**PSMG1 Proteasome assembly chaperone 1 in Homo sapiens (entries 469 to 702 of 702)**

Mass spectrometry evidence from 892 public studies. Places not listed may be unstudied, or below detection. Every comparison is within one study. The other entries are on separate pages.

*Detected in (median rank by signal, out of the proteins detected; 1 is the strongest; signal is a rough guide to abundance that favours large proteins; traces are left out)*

• peripheral blood AML blasts; #3000 of 5500 (1 study)
• pancreas; #3200 of 6200 (1 study)
• LS1034 cells; #3600 of 7900 (1 study)
• head and neck squamous cell carcinoma tumor; #3900 of 9200 (1 study)
• SW1990 cells; #3400 of 7000 (1 study)
• pelvis; #3100 of 5400 (1 study)
• bone marrow mesenchymal stromal cells; #3200 of 5800 (1 study)
• foreskin fibroblasts; #3500 of 7200 (1 study)
• osteoblasts; #3500 of 7100 (1 study)
• cortical organoids; #2700 of 4100 (2 studies, 2300 to 3100)
• pancreatic duct-like organoids; #2700 of 4200 (1 study)
• SK-N-SH cells (Homo sapiens with Severe acute respiratory syndrome coronavirus 2); #2900 of 4600 (1 study)
• occipital artery; #2700 of 4200 (1 study)
• pancreatic islets; #3500 of 6900 (1 study)
• A549 cells (Homo sapiens with Simian adenovirus Y25 with Severe acute respiratory syndrome coronavirus 2); #3400 of 6400 (1 study)
• liver sinusoidal endothelial cells; #3500 of 6800 (1 study)
• NBL-S cells; #2700 of 3900 (1 study)
• ARPE-19 cells; #3500 of 6600 (2 studies, 2600 to 4400)
• bone marrow plasma cells; #3300 of 5900 (1 study)
• germinal vesicle oocytes; #3400 of 6000 (1 study)
• temporal artery; #2800 of 4200 (1 study)
• tumor; #3400 of 6200 (1 study)
• MRC-5 cells (Homo sapiens with Simian adenovirus Y25 with Severe acute respiratory syndrome coronavirus 2); #3300 of 5900 (1 study)
• HFFF-TERT fibroblasts; #3600 of 6900 (2 studies, 3000 to 4200)
• iPSC-derived microglia; #3600 of 6700 (2 studies, 2900 to 4200)
• bladder cancer cell lines; #3000 of 4900 (1 study)
• medulloblastoma; #3800 of 7700 (2 studies, 3300 to 4300)
• NCI-H929 cells; #4000 of 8500 (1 study)
• kidney tubulointerstitium; #3600 of 6800 (1 study)
• A375R cells; #3300 of 5600 (1 study)
• skin; #3000 of 4700 (1 study)
• iPSC-derived midbrain dopaminergic neurons; #3600 of 6800 (2 studies, 3300 to 4000)
• HFFF-TERT fibroblasts (Homo sapiens with Vaccinia virus); #3700 of 6900 (2 studies, 3100 to 4200)
• embryoid bodies; #3700 of 7200 (1 study)
• HEK293T cells (Homo sapiens with Severe acute respiratory syndrome coronavirus 2); #3200 of 5200 (1 study)
• dentate gyrus; #3100 of 4900 (1 study)
• vertebra; #3300 of 5700 (1 study)
• adrenal gland; #3700 of 6900 (2 studies, 3400 to 4000)
• enteroids; #3500 of 6300 (1 study)
• synovial fibroblasts; #3400 of 6000 (1 study)
• cancer cell lines; #3700 of 6900 (2 studies, 2700 to 4700)
• Ewing sarcoma cells; #3800 of 7300 (1 study)
• AMO-1 cells; #3200 of 5300 (1 study)
• A549 cells (Homo sapiens with Human adenovirus C serotype 5); #3400 of 5600 (1 study)
• HFF-1 cells (Homo sapiens with Human betaherpesvirus 5); #3200 of 5100 (1 study)
• HBEC3-KT cells; #3100 of 4600 (1 study)
• monocyte-derived macrophages; #3500 of 5800 (3 studies, 2800 to 3600)
• iPSC-derived cardiomyocytes; #3700 of 6500 (3 studies, 2800 to 4200)
• HepAD38 cells; #3000 of 4400 (1 study)
• TT cells; #4100 of 8100 (1 study)
• hepatocytes; #3100 of 4500 (1 study)
• thoracic aorta; #3800 of 6800 (1 study)
• Capan-2 cells; #3300 of 4900 (1 study)
• HaCaT cells (Homo sapiens with Human alphaherpesvirus 1); #3800 of 6600 (1 study)
• BT40 cells; #3200 of 4600 (1 study)
• colon; #3500 of 5600 (2 studies, 2900 to 4100)
• PEO1 cells; #3700 of 6300 (1 study)
• lung; #4400 of 8800 (3 studies, 2400 to 4700)
• KBM-7 cells; #4100 of 7500 (1 study)
• CD4+CCR6+ T cells; #3300 of 5000 (1 study)
• breast; #3800 of 6600 (2 studies, 3300 to 4400)
• DKFZ-BT66 cells; #3700 of 5700 (1 study)
• esophagus; #3700 of 5900 (2 studies, 3600 to 3900)
• peripheral blood mononuclear cells; #3900 of 6100 (4 studies, 3300 to 4300)
• intestinal organoid monolayers (Homo sapiens with microbial community); #3900 of 6300 (1 study)
• skull; #3600 of 5100 (1 study)
• iPSC-derived cardiac cells; #4100 of 6800 (1 study)
• iPSC-derived neural cells; #4600 of 8300 (1 study)
• K029A cells; #4000 of 6300 (1 study)
• jejunal mucosa; #4100 of 6400 (1 study)
• pancreatic neuroendocrine neoplasm; #4500 of 7000 (1 study)
• retinal pigment epithelium; #4600 of 7100 (1 study)
• skin tumor; #4400 of 6500 (1 study)
• metastatic pancreatic ductal adenocarcinoma tumor; #4600 of 7000 (1 study)
• D283 Med cells; #5700 of 9600 (1 study)
• RC-K8 cells; #5300 of 7800 (1 study)
• prefrontal cortex; #5900 of 8500 (1 study)

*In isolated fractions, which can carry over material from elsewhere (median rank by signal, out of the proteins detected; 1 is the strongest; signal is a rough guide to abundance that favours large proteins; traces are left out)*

• HEK293F cells, cytoplasm; #760 of 5700 (1 study)
• apoptotic bodies, extracellular vesicles; #580 of 2200 (1 study)
• MDA-MB-231 cells, cytosol; #830 of 4200 (1 study)
• IMR-90 cells, insoluble fraction; #1400 of 7300 (1 study)
• HEK293 cells, cytosol; #990 of 3500 (1 study)
• Jurkat cells, extracellular vesicles; #1000 of 3600 (1 study)
• SW480 cells, culture medium; #1200 of 5100 (1 study)
• fibroblasts, cytosol (Homo sapiens with Murine respirovirus); #1400 of 5900 (1 study)
• BLaER1 cells, chromatin; #1400 of 4800 (1 study)
• fibroblasts, cytosol; #1500 of 6100 (1 study)

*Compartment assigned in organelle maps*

• cytosol; U2OS cells, NCI-H2009 cells, A549 cells
• mitochondrial inner membrane, mitochondrial intermembrane space (UniProt gives cytoplasm and endoplasmic reticulum); HEK293 cells
• proteasome; HEK293 cells

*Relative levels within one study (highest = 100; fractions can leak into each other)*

• MDA-MB-468 cells 100, MDA-MB-231 cells 72, HCC2157 cells 69, HCC1599 cells 64, down to SUM185PE cells 45
• UT-7 cells 100, U-937 cells 68, KG-1 cells 60, Mono-Mac-6 cells 57, down to ML-2 cells 20
• COR-L24 cells 100, KYSE-270 cells 87, SU.86.86 cells 55, TT cells 32
• embryonic stem cells 100, 2102Ep cells 59, foreskin fibroblasts 27
• HCT116 cells 100, HEK293T cells 67, RPE1 cells 64, U2OS cells 38
• PLC/PRF/5 cells 100, HLF cells 79, SNU-182 cells 70, HLE cells 68, down to Huh7 cells 27
• A431 cells 100, K562 cells 91, Jurkat cells 83, BLM cells 75, down to MCF7 cells 42
• PANC-1 cells 100, Panc 10.05 cells 69, MIA PaCa-2 cells 66, AsPC-1 cells 55, down to HPAC cells 25
• PLC/PRF/5 cells 100, PH5CM-LTb1 cells 80, HLF cells 79, PH5CH-LTm cells 74, down to Huh7 cells 27
• GIN8 cells membranes 100, GIN28 cells membranes 91, GIN31 cells membranes 53, astrocytes membranes 23
• SK-OV-3 cells 100, A2780 cells 52, ES-2 cells 47, NIH:OVCAR-3 cells 47, down to KURAMOCHI cells 21
• fractions of neural stem cells: cytosol 100, whole 88, nucleus 34

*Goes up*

• BRAF-inhibitor-resistant human A375R melanoma cells selected with PLX4032 | CR-1-31-B (10 nM, 36 h) vs DMSO | 1.5-fold (n=4)
• adrenal gland tissue from children | adrenocortical tumour vs normal adrenal tissue | 1.5-fold (n=32)
• primary B cells isolated from human peripheral blood and cultured | EBV infection (4 days) vs uninfected | 2.7-fold (n=3)
• primary B cells isolated from human peripheral blood and cultured | EBV infection (7 days) vs uninfected | 2.8-fold (n=3)
• primary B cells isolated from human peripheral blood and cultured | EBV infection (14 days) vs uninfected | 2.5-fold (n=3)
• primary B cells isolated from human peripheral blood and cultured | EBV infection (28 days) vs uninfected | 2.4-fold (n=3)
• surgically resected breast tissue from patients with triple-negative breast cancer | triple-negative breast tumor vs matched adjacent non-tumor tissue | 2.2-fold (n=9)
• human BT-549 breast cancer cells vs human MCF-10A breast epithelial cells | BT-549 triple-negative breast cancer cells vs non-tumorigenic MCF-10A cells | 1.6-fold (n=9)
• human Calu-3 cells | SARS-CoV-2 infection (24 h) vs mock | 1.4-fold (n=3)
• formalin-fixed paraffin-embedded tissue from colorectal cancer patients | primary colorectal cancer tumour vs normal colon tissue | 2.2-fold (n=16)
• colon tissue from colorectal cancer patients | colorectal cancer tumor vs adjacent normal tissue | 1.9-fold (n=45)
• human HCT116 colorectal cancer cells | BRG1 knockout after 8 months vs early time point | 1.5-fold (n=2)
• human HCT116 colorectal cancer cells | CSC-enriched spheroids in serum-free 3D culture vs adherent parental cells in serum-containing medium | 1.8-fold (n=3)
• crude chromatin fraction of human HEK293 cells | heat shock vs control | 2.6-fold (n=3)
• crude chromatin fraction of human HEK293 cells | heat shock followed by recovery vs control | 2.8-fold (n=3)
• human HEK293T cells | MG132 vs DMSO in complete medium | 1.8-fold (n=4)
• human HEK293T cells | MG132 vs DMSO in cysteine-free medium | 2.5-fold (n=4)
• human HT-29 colorectal adenocarcinoma cells | 25 µM mitragynine (24 h) vs DMSO vehicle | 2.2-fold (n=5)
• human HT-29 colorectal adenocarcinoma cells | 50 µM mitragynine (24 h) vs DMSO vehicle | 2.2-fold (n=5)
• human induced pluripotent stem cells 201B7 vs human dermal fibroblasts HDF1388 in culture | iPSC 201B7 vs parental dermal fibroblasts | 2.1-fold (n=3)
• laser-microdissected inner epidermis (excluding stratum corneum) of human skin biopsies | lesional vs non-lesional skin of psoriasis patients | 1.6-fold (n=8)
• laser-microdissected inner epidermis (excluding stratum corneum) of human skin biopsies | lesional psoriasis skin vs healthy control skin | 2-fold (n=8)
• small extracellular vesicles from the supernatant of human iPSC-derived astrocytes | JC polyomavirus infection (day 21) vs mock infection | 1.7-fold (n=4)
• liver tissue of hepatocellular carcinoma patients | hepatocellular carcinoma tumor vs matched adjacent non-tumor tissue | 3.2-fold (n=8)
• early-stage non-small cell lung cancer tumours | large cell neuroendocrine carcinoma vs adenocarcinoma | 1.4-fold (n=10)
• human MDA-MB-231 triple-negative breast cancer cells | cisplatin-resistant vs cisplatin-sensitive | 2.2-fold (n=3)
• human MDA-MB-231 breast cancer cells vs human MCF-10A breast epithelial cells | MDA-MB-231 triple-negative breast cancer cells vs non-tumorigenic MCF-10A cells | 2.3-fold (n=9)
• laser-microdissected cells from formalin-fixed prostate tissue of a patient with signet ring cell carcinoma | signet ring carcinoma cells vs non-cancerous epithelial cells | 2.2-fold (n=3)
• human induced pluripotent stem cell-derived retinal pigment epithelium monolayers | 48 h after enzymatic dissociation vs undissociated monolayer | 1.4-fold (n=3)
• tissue-engineered human veins | reconditioning with whole blood vs decellularized | 1.5-fold (n=15)

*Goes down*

• human 1BR3-hTERT immortalized fibroblasts | 6 Gy irradiation (48 h) vs untreated, in PBRM1 knockout cells | 1.4-fold (n=2)
• human A1847 ovarian cancer cells | thalidomide-degrader-resistant vs parental | 1.8-fold (n=4)
• human A549 lung carcinoma cells | 4 Gy ionizing radiation vs unirradiated, both control siRNA | 1.6-fold (n=3)
• 10-week cortical organoids differentiated from human induced pluripotent stem cells vs human induced pluripotent stem cells (UCLiOO017-A-1 line) | cortical organoids (IDMA medium) vs undifferentiated iPSCs | 4.8-fold (n=3)
• human HEK293T cells | chronic heat stress 39 °C for 4 days vs 37 °C, wild type | 1.6-fold (n=3)
• human HEK293T cells | chronic heat stress 39 °C for 4 days vs 37 °C, Hsp90α knockout | 1.7-fold (n=3)
• human HEK293T cells | chronic heat stress 39 °C for 4 days vs 37 °C, Hsp90β knockout | 1.5-fold (n=3)
• human HEK293T cells | cPDS vs untreated | 1.5-fold (n=5)
• human induced pluripotent stem cells undergoing hepatogenic differentiation | day 12 of hepatogenic differentiation vs day 0 undifferentiated | 3-fold (n=4)
• human induced pluripotent stem cells undergoing hepatogenic differentiation | day 12 of HC3X differentiation vs day 0 undifferentiated | 4.9-fold (n=4)
• human induced pluripotent stem cells undergoing hepatogenic differentiation | day 20 of HC3X differentiation vs day 0 undifferentiated | 6.6-fold (n=4)
• human HMC3 microglial cells | narciclasine (24 h) vs DMSO | 1.7-fold (n=3)
• human HMC3 microglial cells | Torin2 (24 h) vs DMSO | 2.2-fold (n=3)
• human HT-1080 fibrosarcoma cells | miR-940 overexpression vs control pre-miR transfection | 2.1-fold (n=4)
• human hTERT RPE-1 retinal pigment epithelial cells | ionizing radiation-induced senescence vs proliferating cells | 1.8-fold (n=4)
• human imBMEP-A immortalized bone marrow erythroid progenitor cells | day 7 vs day 0 of differentiation | 2.1-fold (n=8)
• induced hepatocytes differentiated from human iPSCs in culture vs human induced pluripotent stem cells | induced hepatocytes vs iPSCs, both control | 2.3-fold (n=5)
• human hiPSC-derived Ngn2-induced neurons vs human hiPSCs | Ngn2-induced neurons (18 days) vs hiPSCs | 6.2-fold (n=2)
• H9 human embryonic stem cells differentiating into induced neurons by NGN2 induction | day 8 vs day 0 of neuronal differentiation | 1.6-fold (n=2)
• H9 human embryonic stem cells differentiating into induced neurons by NGN2 induction | day 10 vs day 0 of neuronal differentiation | 1.7-fold (n=2)
• H9 human embryonic stem cells differentiating into induced neurons by NGN2 induction | day 12 vs day 0 of neuronal differentiation | 1.3-fold (n=2)
• human iPSC-derived NGN2-induced glial-free excitatory neurons (igNeurons) differentiated from iPSCs | 9 days of differentiation vs undifferentiated iPSCs | 3.9-fold (n=3)
• human iPSC-derived NGN2-induced glial-free excitatory neurons (igNeurons) differentiated from iPSCs | day 40 neurons vs undifferentiated iPSCs | 4.5-fold (n=3)
• human iPSC-derived cells carrying doxycycline-inducible NGN2, cultured feeder-free | day 7 of neuronal induction vs undifferentiated iPSCs | 3.9-fold (n=3)
• human iPSC-derived cells carrying doxycycline-inducible NGN2, cultured feeder-free | day 14 of neuronal induction vs undifferentiated iPSCs | 3.9-fold (n=3)
• human induced pluripotent stem cells differentiated into keratinocytes in culture | day 17 of differentiation vs day 0 | 1.8-fold (n=5)
• human KOLF2.1J iPSCs differentiated into neurons in culture | day 7 of neuronal differentiation vs undifferentiated iPSCs | 3.5-fold (n=5)
• human KOLF2.1J iPSCs differentiated into neurons in culture | day 10 of neuronal differentiation vs undifferentiated iPSCs | 3.2-fold (n=5)
• human KOLF2.1J iPSCs differentiated into neurons in culture | day 14 of neuronal differentiation vs undifferentiated iPSCs | 3.3-fold (n=5)
• human KOLF2.1J iPSCs differentiated into neurons in culture | day 21 of neuronal differentiation vs undifferentiated iPSCs | 3.4-fold (n=5)
• human KOLF2.1J iPSCs differentiated into neurons in culture | day 28 of neuronal differentiation vs undifferentiated iPSCs | 3.6-fold (n=5)
• human NGN3-inducible iPSC-derived neurons (NGN3m line) differentiated in culture | day 5 vs day 0 of doxycycline-induced NGN3 differentiation | 2.6-fold (n=3)
• human NGN3-inducible iPSC-derived neurons (NGN3m line) differentiated in culture | day 5 vs day 3 of doxycycline-induced NGN3 differentiation | 1.8-fold (n=3)
• human Ff-I01 iPSCs differentiated into hepatocyte-like cells in 2D culture | day 4 of differentiation vs day 0 iPSCs | 1.6-fold (n=2)
• human Ff-I01 iPSCs differentiated into hepatocyte-like cells in 2D culture | day 7 of differentiation vs day 0 iPSCs | 3.4-fold (n=3)
• human Ff-I01 iPSCs differentiated into hepatocyte-like cells in 2D culture | day 9 of differentiation vs day 0 iPSCs | 3.2-fold (n=3)
• human Ff-I01 iPSCs differentiated into hepatocyte-like cells in 2D culture | day 11 of differentiation vs day 0 iPSCs | 3.4-fold (n=3); this study has 3 more such comparisons
• human jejunal enteroids derived from adult stem cells | apical-out suspension culture vs Matrigel culture, both in differentiation medium for 6 days | 3.4-fold (n=4)
• human KM-12 colorectal cancer cells | 100 nM CG-428 (2 h) vs DMSO | 1.5-fold (n=3)
• human LNCaP cells grown in charcoal-stripped serum medium | 10 nM R1881 vs ethanol vehicle | 1.6-fold (n=3)
• human LUHMES cells differentiated towards neurons in culture | day 15 of differentiation vs day 0, wild type | 2.9-fold (n=3)
• human MCF7 breast cancer cells | tamoxifen-resistant (TAMR) vs parental, both serum-starved and unstimulated | 1.5-fold (n=3)
• human MDA-MB-231 breast cancer cells | palbociclib (7 days) vs DMSO, in serum-containing medium | 1.7-fold (n=2)
• human MDA-MB-231 breast cancer cells | palbociclib (7 days) vs DMSO, serum-free medium for the last 24 h | 1.4-fold (n=3)
• human MHH-ES-1 Ewing sarcoma cells with doxycycline-inducible EWSR1-FLI1 shRNA | doxycycline-induced EWSR1-FLI1 knockdown vs untreated | 1.7-fold (n=3)
• human MO3.13 oligodendroglial cell line | PMA (96 h) vs untreated | 1.6-fold (n=3)
• human MO3.13 oligodendroglial cell line | PMA vs untreated | 1.6-fold (n=3)
• human PaTu-8902 pancreatic cancer cells | 500 nM brequinar (7 days) vs DMSO | 1.5-fold (n=3)
• human RD-ES Ewing sarcoma cells with doxycycline-inducible EWSR1-FLI1 shRNA | doxycycline-induced EWSR1-FLI1 knockdown vs untreated | 1.7-fold (n=3)
• human ReNcell neural stem cells differentiated into neurons | day 3 vs day 0 of neuronal induction, 2D culture | 1.6-fold (n=2)
• human ReNcell neural stem cells differentiated into neurons | day 8 vs day 0 of neuronal induction, 2D culture | 2.2-fold (n=2)
• human ReNcell neural stem cells differentiated into neurons | day 18 vs day 0 of neuronal induction, 2D culture | 1.4-fold (n=2)
• human ReNcell neural stem cells differentiated into neurons | day 8 vs day 0 of neuronal induction, 3D culture | 1.8-fold (n=2)
• human ReNcell neural stem cells differentiated into neurons | day 18 vs day 0 of neuronal induction, 3D culture | 2.1-fold (n=2)
• human SH-SY5Y neuroblastoma cells | differentiated vs undifferentiated, wild type | 1.7-fold (n=3)
• human SH-SY5Y neuroblastoma cells | retinoic acid in 10% FBS for 6 days vs undifferentiated | 2.2-fold (n=3)
• human SH-SY5Y neuroblastoma cells | retinoic acid then retinoic acid plus TPA in 10% FBS for 6 days vs undifferentiated | 1.5-fold (n=3)
• human SW620 colorectal cancer cells | oxaliplatin vs untreated, both with OGT knockdown | 2.8-fold (n=3)
• human SW620 colorectal adenocarcinoma cells vs human SW480 colorectal adenocarcinoma cells | SW620 vs SW480 cells | 1.3-fold (n=3)
• intact dorsal forebrain-enriched telencephalic organoids grown from human H9 embryonic stem cells | day 60 vs day 40 | 1.3-fold (n=3)
• PMA-differentiated human THP-1 macrophages vs human THP-1 cells | PMA-differentiated M0 macrophages vs undifferentiated THP-1 monocytes | 2.1-fold (n=3)
• human U251 glioblastoma cells under continuous temozolomide treatment | temozolomide for 6 days vs untreated | 1.6-fold (n=5)

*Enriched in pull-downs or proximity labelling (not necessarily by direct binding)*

• anti-HA pull-downs of lysate from human BT549 breast cancer cells | HA-Ub-PA probe pull-down vs no-probe control | 2.2-fold (n=2)
• anti-HA pull-downs of lysate from human BT549 breast cancer cells | HA-Ub-VME probe pull-down vs no-probe control | 2.9-fold (n=2)
• immunoprecipitates from DSP-crosslinked human HCT116 cells | anti-Protrudin immunoprecipitation vs no-antibody control | 2.3-fold (n=3)
• streptavidin pull-downs from human HCT116 cells | PSMB4-tagged pull-down vs untagged wild-type control, not crosslinked | quantified only in PSMB4 tag (n=3)
• streptavidin pull-downs from human HCT116 cells | RPN11-biotin pull-down vs untagged wild-type control, not crosslinked | 2.3-fold (n=2)
• streptavidin pull-downs from human HCT116 cells | RPN1-biotin pull-down vs untagged wild-type control, not cross-linked | 12-fold (n=2)
• streptavidin pull-downs from in situ SDA-photo-crosslinked human HCT116 cells | biotin-tagged PSMB4 pull-down vs untagged wild-type control, both crosslinked | 4.9-fold (n=3)
• streptavidin pull-downs of biotinylated proteins from human HEK293 (Flp-In T-REx) cells expressing PSMA4-miniTurbo vs streptavidin pull-downs of biotinylated proteins from human HEK293 (Flp-In T-REx) cells expressing miniTurbo alone | PSMA4-miniTurbo pull-down vs miniTurbo-only control pull-down, both untreated | 15-fold (n=4)
• Strep affinity pull-downs from human HEK293T cells | TwinStrep-AMPK alpha1 pull-down vs vector control pull-down | 4.4-fold (n=3)
• Strep-Tactin pull-downs from human HEK293T cell lysate | ubiquitin pull-down vs empty beads | quantified only in ubiquitin (n=3)
• Strep-Tactin pull-downs from human HEK293T whole cell extract | Strep-tagged ubiquitin pull-down vs empty beads | 3.3-fold (n=3)
• GFP-Trap pull-downs from human HEK293T cells transiently expressing split-Venus constructs | ARL6IP1-FAM134B heterodimer (V1-ARL6IP1/V2-FAM134B) pull-down vs Venus control | 2.1-fold (n=3)
• streptavidin pull-downs from human HEK293T (Flp-In T-REx 293) cells with tetracycline-induced expression of the biotin ligase BirA*, grown with biotin | PSMA4-BirA* pull-down vs BirA* alone | 20-fold (n=4)
• anti-FLAG pull-downs from human Huh7 cells | ATG7(2) pull-down vs empty vector pull-down | quantified only in ATG7(2) bait (n=3)

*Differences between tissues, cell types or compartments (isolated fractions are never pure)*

• archival FFPE triple-negative breast cancer tissue, laser-microdissected cellular neighborhoods | immune-enriched vs tumor-enriched cellular neighborhood | 2.9-fold lower (n=4)
• Homo sapiens CD4+ T cells | nucleus vs cytosol, resting cells | 3.3-fold lower (n=3)
• Homo sapiens CD4+ T cells | membrane/organelle fraction vs cytosol, resting cells | 2.4-fold lower (n=3)
• Homo sapiens | embryonic stem cells vs foreskin fibroblasts | 3.7-fold higher (n=3)
• Homo sapiens HEK293F cells | nuclear fraction vs cytoplasmic fraction | 2.8-fold lower (n=4)
• Homo sapiens | Huh-7 Lunet hepatoma cells vs HEK293 cells | 2.2-fold lower (n=4)
• Homo sapiens | KURAMOCHI vs OVSAHO cells | 1.6-fold lower (n=6)
• Homo sapiens | KURAMOCHI vs NIHOVCAR3 cells | 2.2-fold lower (n=6)
• Homo sapiens | MCF-7 vs HEK293 cells | 1.6-fold lower (n=3)
• human neural stem cells | nucleus vs whole cell input | 2.4-fold lower (n=4)
• human neural stem cells | nucleus vs cytosol | 2.9-fold lower (n=4)
• Homo sapiens | hSYN1::dTomato+ neurons vs SOX2::EGFP+ progenitors at day 40 | 2.8-fold lower (n=3)
• Homo sapiens | hSYN1::dTomato+ neurons vs SOX2::EGFP+ progenitors at day 60 | 1.9-fold lower (n=3)
• Homo sapiens | hSYN1::dTomato+ neurons vs SOX2::EGFP+ progenitors at day 90 | 1.5-fold lower (n=3)
• Homo sapiens | hSYN1::dTomato+ neurons vs SOX2::EGFP+ progenitors at day 120 | 1.5-fold lower (n=3)
• Homo sapiens | RKO cells vs iPSCs | 1.5-fold higher (n=3)
• human SW480 colorectal cancer cells | small extracellular vesicles vs cell lysate | 2.2-fold lower (n=3)
• human SW480 colorectal cancer cells | large extracellular vesicles vs cell lysate | 2.8-fold lower (n=3)
• human SW480 colorectal cancer cells | small membrane-bound remnants vs cell lysate | quantified only in SW480 lysate (n=3)
• human SW620 colorectal cancer cells | small extracellular vesicles vs cell lysate | 3.6-fold lower (n=3)

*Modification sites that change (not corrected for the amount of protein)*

• S186 phosphorylation (O95456): human MIA PaCa-2 cells | 10% serum (10 min) vs untreated | 4.2-fold higher (n=4)
• T18 phosphorylation (O95456): human Jurkat T cells | activation for 6 h vs unstimulated | 1.8-fold lower (n=3)
• T18 phosphorylation (O95456): human Jurkat T cells | activation for 18 h vs unstimulated | 1.8-fold lower (n=3)
• T18 phosphorylation (O95456): human retinal pigment epithelial cells | USP7 inhibitor (2 h) vs untreated | 1.3-fold higher (n=3)
• T18 phosphorylation (O95456): human retinal pigment epithelial cells | USP7 inhibitor (4 h) vs untreated | 2.1-fold higher (n=2)
• T31 phosphorylation (O95456): human pluripotent stem cells differentiating into cerebral organoids | 8 days vs 0 min of differentiation | 1.5-fold lower (n=4)